Danio rerio Serine/threonine-protein kinase TOR (mtor)

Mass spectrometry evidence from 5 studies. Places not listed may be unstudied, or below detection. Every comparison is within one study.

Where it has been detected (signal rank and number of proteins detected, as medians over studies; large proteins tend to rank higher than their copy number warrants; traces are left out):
gastrointestinal tract  no. 580 of 1700 (1 study)
PAC2 cells  no. 1400 of 6400 (1 study)
larva  no. 2600 of 6000 (1 study)
atrium  no. 3100 of 5300 (1 study)
ventricle  no. 3200 of 5000 (1 study)
larval trunk  no. 4200 of 6800 (1 study)